**Uncharacterized protein (CHLRE_13g581600v5) in Chlamydomonas reinhardtii**

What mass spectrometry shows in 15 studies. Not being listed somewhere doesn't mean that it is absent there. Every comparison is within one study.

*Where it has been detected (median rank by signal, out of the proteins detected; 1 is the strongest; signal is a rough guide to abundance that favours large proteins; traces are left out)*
  cultured cells; rank 210 of 2600 (12 studies, middle half 160 to 290)

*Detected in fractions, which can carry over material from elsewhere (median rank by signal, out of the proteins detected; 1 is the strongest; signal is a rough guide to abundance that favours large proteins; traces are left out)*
  cultured cells, thylakoid membranes; rank 53 of 1300 (1 study)
  cultured cells, thylakoids; rank 150 of 2200 (1 study)
  cultured cells, membranes; rank 200 of 1800 (1 study)